## PF3D7_1440200, Stromal-processing peptidase, putative in Plasmodium falciparum

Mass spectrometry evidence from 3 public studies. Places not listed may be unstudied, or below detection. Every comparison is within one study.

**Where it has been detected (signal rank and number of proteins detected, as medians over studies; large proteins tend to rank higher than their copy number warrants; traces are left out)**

• cultured cells  rank 2400 of 3800 (2 studies)
• gametocytes  rank 2700 of 4300 (1 study)
• asexual blood stage (Plasmodium falciparum with Homo sapiens)  rank 3400 of 5900 (1 study)